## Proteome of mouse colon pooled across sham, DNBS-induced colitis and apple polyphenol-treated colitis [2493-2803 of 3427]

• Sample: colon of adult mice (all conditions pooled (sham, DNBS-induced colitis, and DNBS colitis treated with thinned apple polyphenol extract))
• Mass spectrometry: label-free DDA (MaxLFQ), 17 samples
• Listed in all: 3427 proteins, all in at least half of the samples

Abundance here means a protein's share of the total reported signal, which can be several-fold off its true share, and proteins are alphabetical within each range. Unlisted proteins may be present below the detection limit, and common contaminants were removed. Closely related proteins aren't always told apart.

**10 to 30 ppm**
• Abhd6 Monoacylglycerol lipase ABHD6 [Q8R2Y0]
• Acad10 Acyl-CoA dehydrogenase family member 10 [Q8K370]
• Acap2 Arf-GAP with coiled-coil, ANK repeat and PH domain-containing protein 2 [Q6ZQK5]
• Acot13 Acyl-coenzyme A thioesterase 13 [Q9CQR4]
• Acsl4 Long-chain-fatty-acid--CoA ligase 4 [Q9QUJ7]
• Adprh ADP-ribosylhydrolase ARH1 [P54923]
• Adprs ADP-ribosylhydrolase ARH3 [Q8CG72]
• Agpat4 1-acyl-sn-glycerol-3-phosphate acyltransferase delta [Q8K4X7]
• Akr1e2 1,5-anhydro-D-fructose reductase [Q9DCT1]
• Alox5ap Arachidonate 5-lipoxygenase-activating protein [P30355]
• Ap3s1 AP-3 complex subunit sigma-1 [Q9DCR2]
• Aqp1 Aquaporin-1 [Q02013]
• Arap1 Arf-GAP with Rho-GAP domain, ANK repeat and PH domain-containing protein 1 [Q4LDD4]
• Arfgap1 ADP-ribosylation factor GTPase-activating protein 1 [Q9EPJ9]
• Arl6ip1 ADP-ribosylation factor-like protein 6-interacting protein 1 [Q9JKW0]
• Atg3 Ubiquitin-like-conjugating enzyme ATG3 [Q9CPX6]
• Atg7 Ubiquitin-like modifier-activating enzyme ATG7 [Q9D906]
• Atp6v1g1 V-type proton ATPase subunit G 1 [Q9CR51]
• Atp7a Copper-transporting ATPase 1 [Q64430]
• Atp8b1 Phospholipid-transporting ATPase IC [Q148W0]
• Bin1 Myc box-dependent-interacting protein 1 [O08539]
• Bud31 Protein BUD31 homolog [Q6PGH1]
• Capn9 Calpain-9 [Q9D805]
• Casp6 Caspase-6 [O08738]
• Cbr4 3-oxoacyl-[acyl-carrier-protein] reductase [Q91VT4]
• Ccdc22 Coiled-coil domain-containing protein 22 [Q9JIG7]
• Cd36 Platelet glycoprotein 4 [Q08857]
• Cd59a CD59A glycoprotein [O55186]
• Cd74 H-2 class II histocompatibility antigen gamma chain [P04441]
• Cdc5l Cell division cycle 5-like protein [Q6A068]
• Cela3b Chymotrypsin-like elastase family member 3B [Q9CQ52]
• Cfi Complement factor I [Q61129]
• Chgb Secretogranin-1 [P16014]
• Chid1 Chitinase domain-containing protein 1 [Q922Q9]
• Chmp1a Charged multivesicular body protein 1a [Q921W0]
• Chtop Chromatin target of PRMT1 protein [Q9CY57]
• Cisd3 CDGSH iron-sulfur domain-containing protein 3, mitochondrial [B1AR13]
• Clns1a Methylosome subunit pICln [Q61189]
• Coa3 Cytochrome c oxidase assembly factor 3 homolog, mitochondrial [Q9D2R6]
• Cog4 Conserved oligomeric Golgi complex subunit 4 [Q8R1U1]
• Cog6 Conserved oligomeric Golgi complex subunit 6 [Q8R3I3]
• Cog8 Conserved oligomeric Golgi complex subunit 8 [Q9JJA2]
• Cox7a2 Cytochrome c oxidase subunit 7A2, mitochondrial [P48771]
• Crkl Crk-like protein [P47941]
• Ctnnbl1 Beta-catenin-like protein 1 [Q9CWL8]
• Cybc1 Cytochrome b-245 chaperone 1 [Q3TYS2]
• Cyp4f3 Cytochrome P450 4F3 [Q99N16]
• Dbn1 Drebrin [Q9QXS6]
• Dcakd Dephospho-CoA kinase domain-containing protein [Q8BHC4]
• Dctn3 Dynactin subunit 3 [Q9Z0Y1]
• Dctn4 Dynactin subunit 4 [Q8CBY8]
• Ddrgk1 DDRGK domain-containing protein 1 [Q80WW9]
• Ddx42 ATP-dependent RNA helicase DDX42 [Q810A7]
• Ddx46 Probable ATP-dependent RNA helicase DDX46 [Q569Z5]
• Dhdh Trans-1,2-dihydrobenzene-1,2-diol dehydrogenase [Q9DBB8]
• Dhx32 Putative pre-mRNA-splicing factor ATP-dependent RNA helicase DHX32 [Q8BZS9]
• Dnajc9 DnaJ homolog subfamily C member 9 [Q91WN1]
• Dock1 Dedicator of cytokinesis protein 1 [Q8BUR4]
• Dtx3l E3 ubiquitin-protein ligase DTX3L [Q3UIR3]
• Dynlt3 Dynein light chain Tctex-type 3 [P56387]
• Eif2b5 Translation initiation factor eIF2B subunit epsilon [Q8CHW4]
• Elmo1 Engulfment and cell motility protein 1 [Q8BPU7]
• Elp1 Elongator complex protein 1 [Q7TT37]
• Emc7 Endoplasmic reticulum membrane protein complex subunit 7 [Q9EP72]
• Engase Cytosolic endo-beta-N-acetylglucosaminidase [Q8BX80]
• Ephx2 Bifunctional epoxide hydrolase 2 [P34914]
• Eps15 Epidermal growth factor receptor substrate 15 [P42567]
• Ern2 Serine/threonine-protein kinase/endoribonuclease IRE2 [Q9Z2E3]
• Exoc4 Exocyst complex component 4 [O35382]
• Exoc8 Exocyst complex component 8 [Q6PGF7]
• Fam234a Protein FAM234A [Q8C0Z1]
• Far1 Fatty acyl-CoA reductase 1 [Q922J9]
• Fdxr NADPH:adrenodoxin oxidoreductase, mitochondrial [Q61578]
• Fech Ferrochelatase, mitochondrial [P22315]
• Fkbp10 Peptidyl-prolyl cis-trans isomerase FKBP10 [Q61576]
• Fkbp15 FK506-binding protein 15 [Q6P9Q6]
• Fn3krp Ketosamine-3-kinase [Q8K274]
• Fntb Protein farnesyltransferase subunit beta [Q8K2I1]
• Galnt1 Polypeptide N-acetylgalactosaminyltransferase 1 [O08912]
• Galnt10 Polypeptide N-acetylgalactosaminyltransferase 10 [Q6P9S7]
• Galnt5 Polypeptide N-acetylgalactosaminyltransferase 5 [Q8C102]
• Gatad2a Transcriptional repressor p66 alpha [Q8CHY6]
• Gbp7 Guanylate-binding protein 7 [Q91Z40]
• Gcat 2-amino-3-ketobutyrate coenzyme A ligase, mitochondrial [O88986]
• Ggt5 Glutathione hydrolase 5 proenzyme [Q9Z2A9]
• Gosr1 Golgi SNAP receptor complex member 1 [O88630]
• Grk2 Beta-adrenergic receptor kinase 1 [Q99MK8]
• Grn Progranulin [P28798]
• Gtf2i General transcription factor II-I [Q9ESZ8]
• Hdgfl3 Hepatoma-derived growth factor-related protein 3 [Q9JMG7]
• Heph Hephaestin [Q9Z0Z4]
• Hmga1 High mobility group protein HMG-I/HMG-Y [P17095]
• Hmgb3 High mobility group protein B3 [O54879]
• Hmgn5 High mobility group nucleosome-binding domain-containing protein 5 [Q9JL35]
• Ighv5-12 Ig heavy chain V region 5-84 [P18525]
• Ighv7-1 Immunoglobulin heavy variable 7-1 [A0A075B5S2]
• Igkv9-124 Immunoglobulin kappa chain variable 9-124 [A0A075B5K2]
• Il1rn Interleukin-1 receptor antagonist protein [P25085]
• Itih5 Inter-alpha-trypsin inhibitor heavy chain H5 [Q8BJD1]
• Kyat3 Kynurenine--oxoglutarate transaminase 3 [Q71RI9]
• Lactb Serine beta-lactamase-like protein LACTB, mitochondrial [Q9EP89]
• Lactb2 Endoribonuclease LACTB2 [Q99KR3]
• Lancl2 LanC-like protein 2 [Q9JJK2]
• Ldah Lipid droplet-associated hydrolase [Q8BVA5]
• Ldlr Low-density lipoprotein receptor [P35951]
• Lrrc40 Leucine-rich repeat-containing protein 40 [Q9CRC8]
• Lss Lanosterol synthase [Q8BLN5]
• Ly6a Lymphocyte antigen 6A-2/6E-1 [P05533]
• Mavs Mitochondrial antiviral-signaling protein [Q8VCF0]
• Mcee Methylmalonyl-CoA epimerase, mitochondrial [Q9D1I5]
• Mindy1 Ubiquitin carboxyl-terminal hydrolase MINDY-1 [Q76LS9]
• Mon2 Protein MON2 homolog [B9EKJ3]
• Mpdu1 Mannose-P-dolichol utilization defect 1 protein [Q9R0Q9]
• Mprip Myosin phosphatase Rho-interacting protein [P97434]
• Mrpl10 Large ribosomal subunit protein uL10m [Q3TBW2]
• Mrpl13 Large ribosomal subunit protein uL13m [Q9D1P0]
• Mrpl30 Large ribosomal subunit protein uL30m [Q9D7N6]
• Mrpl37 Large ribosomal subunit protein mL37 [Q921S7]
• Mrpl39 Large ribosomal subunit protein mL39 [Q9JKF7]
• Mrpl4 Large ribosomal subunit protein uL4m [Q9DCU6]
• Mrps9 Small ribosomal subunit protein uS9m [Q9D7N3]
• Naa25 N-alpha-acetyltransferase 25, NatB auxiliary subunit [Q8BWZ3]
• Naglu Alpha-N-acetylglucosaminidase [O88325]
• Nat10 RNA cytidine acetyltransferase [Q8K224]
• Nccrp1 F-box only protein 50 [G3X9C2]
• Ncstn Nicastrin [P57716]
• Ndufb1 NADH dehydrogenase [ubiquinone] 1 beta subcomplex subunit 1 [P0DN34]
• Nedd4l E3 ubiquitin-protein ligase NEDD4-like [Q8CFI0]
• Nmi N-myc-interactor [O35309]
• Nrbp1 Nuclear receptor-binding protein [Q99J45]
• Nt5c2 Cytosolic purine 5'-nucleotidase [Q3V1L4]
• Nup210 Nuclear pore membrane glycoprotein 210 [Q9QY81]
• Oxsm 3-oxoacyl-[acyl-carrier-protein] synthase, mitochondrial [Q9D404]
• P4ha1 Prolyl 4-hydroxylase subunit alpha-1 [Q60715]
• Paox Peroxisomal N(1)-acetyl-spermine/spermidine oxidase [Q8C0L6]
• Parp9 Protein mono-ADP-ribosyltransferase PARP9 [Q8CAS9]
• Pawr PRKC apoptosis WT1 regulator protein [Q925B0]
• Pbdc1 Protein PBDC1 [Q9D0B6]
• Pcbd2 Pterin-4-alpha-carbinolamine dehydratase 2 [Q9CZL5]
• Pcyox1l Prenylcysteine oxidase 1-like [Q8C7K6]
• Pcyt1a Choline-phosphate cytidylyltransferase A [P49586]
• Pfdn2 Prefoldin subunit 2 [O70591]
• Pgap1 GPI inositol-deacylase [Q3UUQ7]
• Pgghg Protein-glucosylgalactosylhydroxylysine glucosidase [Q8BP56]
• Pigt GPI-anchor transamidase component PIGT [Q8BXQ2]
• Pkp3 Plakophilin-3 [Q9QY23]
• Pld4 5'-3' exonuclease PLD4 [Q8BG07]
• Plvap Plasmalemma vesicle associated protein [G3X924]
• Pnn Pinin [O35691]
• Poglut3 Protein O-glucosyltransferase 3 [G5E897]
• Ppic Peptidyl-prolyl cis-trans isomerase C [P30412]
• Ppp2r5c Serine/threonine-protein phosphatase 2A 56 kDa regulatory subunit gamma isoform [Q60996]
• Prcp Lysosomal Pro-X carboxypeptidase [Q7TMR0]
• Prpf31 U4/U6 small nuclear ribonucleoprotein Prp31 [Q8CCF0]
• Prpf6 Pre-mRNA-processing factor 6 [Q91YR7]
• Psip1 PC4 and SFRS1-interacting protein [Q99JF8]
• Ptprk Receptor-type tyrosine-protein phosphatase kappa [P35822]
• Pycr1 Pyrroline-5-carboxylate reductase 1, mitochondrial [Q922W5]
• Rab4b Ras-related protein Rab-4B [Q91ZR1]
• Rab8b Ras-related protein Rab-8B [P61028]
• Rbm25 RNA-binding protein 25 [B2RY56]
• Rbp1 Retinol-binding protein 1 [Q00915]
• Retnlg Resistin-like gamma [Q8K426]
• Rpe Ribulose-phosphate 3-epimerase [Q8VEE0]
• Scamp3 Secretory carrier-associated membrane protein 3 [O35609]
• Sco1 Protein SCO1 homolog, mitochondrial [Q5SUC9]
• Scrib Protein scribble homolog [Q80U72]
• Scrn2 Secernin-2 [Q8VCA8]
• Sdcbp Syntenin-1 [O08992]
• Sdf2 Stromal cell-derived factor 2 [Q9DCT5]
• Sec24b SEC24 homolog B, COPII coat complex component [Q80ZX0]
• Seh1l Nucleoporin SEH1 [Q8R2U0]
• Serpina1d Alpha-1-antitrypsin 1-4 [Q00897]
• Sh3glb2 Endophilin-B2 [Q8R3V5]
• Slc26a2 Sulfate transporter [Q62273]
• Slc35a2 UDP-galactose translocator [Q9R0M8]
• Slc6a14 Sodium- and chloride-dependent neutral and basic amino acid transporter B(0+) [Q9JMA9]
• Smc2 Structural maintenance of chromosomes protein 2 [Q8CG48]
• Smdt1 Essential MCU regulator, mitochondrial [Q9DB10]
• Snrpb2 U2 small nuclear ribonucleoprotein B'' [Q9CQI7]
• Sod3 Extracellular superoxide dismutase [Cu-Zn] [O09164]
• Sort1 Sortilin [Q6PHU5]
• Srsf10 Serine/arginine-rich splicing factor 10 [Q9R0U0]
• Stk39 STE20/SPS1-related proline-alanine-rich protein kinase [Q9Z1W9]
• Strn Striatin [O55106]
• Sumo1 Small ubiquitin-related modifier 1 [P63166]
• Surf1 Surfeit locus protein 1 [P09925]
• Synj2bp Synaptojanin-2-binding protein [Q9D6K5]
• Taok3 Serine/threonine-protein kinase TAO3 [Q8BYC6]
• Tcof1 Treacle protein [O08784]
• Tep1 Telomerase protein component 1 [P97499]
• Thumpd1 THUMP domain-containing protein 1 [Q99J36]
• Timm23 Mitochondrial import inner membrane translocase subunit Tim23 [Q9WTQ8]
• Tmem109 Voltage-gated monoatomic cation channel TMEM109 [Q3UBX0]
• Tmem256 Transmembrane protein 256 [Q5F285]
• Tmem30b Cell cycle control protein 50B [Q8BHG3]
• Tmx2 Thioredoxin-related transmembrane protein 2 [Q9D710]
• Tnpo2 Transportin-2 [Q99LG2]
• Tomm22 Mitochondrial import receptor subunit TOM22 homolog [Q9CPQ3]
• Tpk1 Thiamine pyrophosphokinase 1 [Q9R0M5]
• Tppp Tubulin polymerization-promoting protein [Q7TQD2]
• Tram1 Translocating chain-associated membrane protein 1 [Q91V04]
• Trappc3 Trafficking protein particle complex subunit 3 [O55013]
• Trip10 Cdc42-interacting protein 4 [Q8CJ53]
• Trnt1 CCA tRNA nucleotidyltransferase 1, mitochondrial [Q8K1J6]
• Txn2 Thioredoxin, mitochondrial [P97493]
• Ubqln1 Ubiquilin-1 [Q8R317]
• Ubqln2 Ubiquilin-2 [Q9QZM0]
• Ufd1 Ubiquitin recognition factor in ER-associated degradation protein 1 [P70362]
• Ugt1a6 UDP-glucuronosyltransferase 1A6 [Q64435]
• Vav1 Proto-oncogene vav [P27870]
• Vps35l VPS35 endosomal protein-sorting factor-like [Q8BWQ6]
• Wdr82 WD repeat-containing protein 82 [Q8BFQ4]
• Xpo5 Exportin-5 [Q924C1]
• Yif1a Protein YIF1A [Q91XB7]
• Zc3h6 Zinc finger CCCH domain-containing protein 6 [Q8BYK8]
• Zdhhc13 Palmitoyltransferase ZDHHC13 [Q9CWU2]

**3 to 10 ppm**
• Aarsd1 Alanyl-tRNA editing protein Aarsd1 [Q3THG9]
• Akap9 A-kinase anchor protein 9 [Q70FJ1]
• Arfgap2 ADP-ribosylation factor GTPase-activating protein 2 [Q99K28]
• Arhgef16 Rho guanine nucleotide exchange factor 16 [Q3U5C8]
• B4galnt1 Beta-1,4 N-acetylgalactosaminyltransferase 1 [Q09200]
• B4galt1 Beta-1,4-galactosyltransferase 1 [P15535]
• Babam2 BRISC and BRCA1-A complex member 2 [Q8K3W0]
• Baz1b Tyrosine-protein kinase BAZ1B [Q9Z277]
• Brox BRO1 domain-containing protein BROX [Q8K2Q7]
• Casd1 N-acetylneuraminate (7)9-O-acetyltransferase [Q7TN73]
• Ccdc6 Coiled-coil domain-containing protein 6 [D3YZP9]
• Cert1 Ceramide transfer protein [Q9EQG9]
• Ces1b Carboxylic ester hydrolase [D3Z5G7]
• Clca3b Chloride channel accessory 3B [E9PUL3]
• Clpp ATP-dependent Clp protease proteolytic subunit, mitochondrial [O88696]
• Clptm1l Lipid scramblase CLPTM1L [Q8BXA5]
• Colgalt1 Procollagen galactosyltransferase 1 [Q8K297]
• Cox20 Cytochrome c oxidase assembly protein COX20, mitochondrial [Q9D7J4]
• Cpsf2 Cleavage and polyadenylation specificity factor subunit 2 [O35218]
• Ctps2 CTP synthase 2 [P70303]
• Cul4b Cullin-4B [A2A432]
• Dcun1d1 DCN1-like protein 1 [Q9QZ73]
• Ddi2 Protein DDI1 homolog 2 [A2ADY9]
• Ddx18 ATP-dependent RNA helicase DDX18 [Q8K363]
• Ddx23 Probable ATP-dependent RNA helicase DDX23 [D3Z0M9]
• Dmpk Myotonin-protein kinase [P54265]
• Dtd2 D-aminoacyl-tRNA deacylase 2 [Q8BHA3]
• Efemp2 EGF-containing fibulin-like extracellular matrix protein 2 [Q9WVJ9]
• Eif2ak2 Interferon-induced, double-stranded RNA-activated protein kinase [Q03963]
• Elovl1 Very long chain fatty acid elongase 1 [Q9JLJ5]
• Epn1 Epsin-1 [Q80VP1]
• Eps15l1 Epidermal growth factor receptor substrate 15-like 1 [Q60902]
• Fam136a Protein FAM136A [Q9CR98]
• Fmnl1 Formin-like protein 1 [Q9JL26]
• Fndc3a Fibronectin type-III domain-containing protein 3A [Q8BX90]
• Fut4 Alpha-(1,3)-fucosyltransferase 4 [Q11127]
• Gmpr GMP reductase 1 [Q9DCZ1]
• Gorasp1 Golgi reassembly-stacking protein 1 [Q91X51]
• Hapln1 Hyaluronan and proteoglycan link protein 1 [Q9QUP5]
• Igtp Immunity-related GTPase family M protein 3 [Q9DCE9]
• Kiaa2013 Uncharacterized protein KIAA2013 [Q91X21]
• Lad1 Ladinin-1 [P57016]
• Lmcd1 LIM and cysteine-rich domains protein 1 [Q8VEE1]
• Lmf2 Lipase maturation factor 2 [Q8C3X8]
• Lrpap1 Alpha-2-macroglobulin receptor-associated protein [P55302]
• Lsm4 U6 snRNA-associated Sm-like protein LSm4 [Q9QXA5]
• Luc7l3 Luc7-like protein 3 [Q5SUF2]
• Map2k3 Dual specificity mitogen-activated protein kinase kinase 3 [O09110]
• Mgat1 Alpha-1,3-mannosyl-glycoprotein 2-beta-N-acetylglucosaminyltransferase [P27808]
• Mrpl1 Large ribosomal subunit protein uL1m [Q99N96]
• Mrpl2 Large ribosomal subunit protein uL2m [Q9D773]
• Mrpl46 Large ribosomal subunit protein mL46 [Q9EQI8]
• Mvk Mevalonate kinase [Q9R008]
• Myl4 Myosin light chain 4 [P09541]
• Naip1 Baculoviral IAP repeat-containing protein 1a [Q9QWK5]
• Nfkb1 Nuclear factor NF-kappa-B p105 subunit [P25799]
• Nisch Nischarin [Q80TM9]
• Nudt5 ADP-sugar pyrophosphatase [Q9JKX6]
• Nup160 Nuclear pore complex protein Nup160 [Q9Z0W3]
• Odr4 Protein odr-4 homolog [Q4PJX1]
• Osgep tRNA N6-adenosine threonylcarbamoyltransferase [Q8BWU5]
• P01637 Ig kappa chain V-V region T1
• Pafah2 Platelet-activating factor acetylhydrolase 2, cytoplasmic [Q8VDG7]
• Pak1 Serine/threonine-protein kinase PAK 1 [O88643]
• Pdzd11 PDZ domain-containing protein 11 [Q9CZG9]
• Pls3 Plastin-3 [Q99K51]
• Plscr1 Phospholipid scramblase 1 [Q9JJ00]
• Pm20d1 N-fatty-acyl-amino acid synthase/hydrolase PM20D1 [Q8C165]
• Poldip2 Polymerase delta-interacting protein 2 [Q91VA6]
• Prps2 Ribose-phosphate pyrophosphokinase 2 [Q9CS42]
• Ptk2 Focal adhesion kinase 1 [P34152]
• Qtrt1 Queuine tRNA-ribosyltransferase catalytic subunit 1 [Q9JMA2]
• Rab32 Ras-related protein Rab-32 [Q9CZE3]
• Rab3a Ras-related protein Rab-3A [P63011]
• Rdh14 Retinol dehydrogenase 14 [Q9ERI6]
• Rragc/Rragd Ras-related GTP-binding protein C [Q99K70]
• Samd9l Sterile alpha motif domain-containing protein 9-like [Q69Z37]
• Serping1 Plasma protease C1 inhibitor [P97290]
• Setd3 Actin-histidine N-methyltransferase [Q91WC0]
• Slc26a3 Chloride anion exchanger [Q9WVC8]
• Snrpc U1 small nuclear ribonucleoprotein C [Q62241]
• Snx4 Sorting nexin-4 [Q91YJ2]
• Srp14 Signal recognition particle 14 kDa protein [P16254]
• Taco1 Translational activator of cytochrome c oxidase 1 [Q8K0Z7]
• Tbc1d23 TBC1 domain family member 23 [Q8K0F1]
• Tjp3 Tight junction protein ZO-3 [Q9QXY1]
• Tra2a Transformer-2 protein homolog alpha [Q6PFR5]
• Tsr1 Pre-rRNA-processing protein TSR1 homolog [Q5SWD9]
• Ubap2 Ubiquitin-associated protein 2 [Q91VX2]
• Ube2h Ubiquitin-conjugating enzyme E2 H [P62257]
• Ubxn4 UBX domain-containing protein 4 [Q8VCH8]
• Vps26c Vacuolar protein sorting-associated protein 26C [O35075]
• Vps45 Vacuolar protein sorting-associated protein 45 [P97390]
• Vps52 Vacuolar protein sorting-associated protein 52 homolog [Q8C754]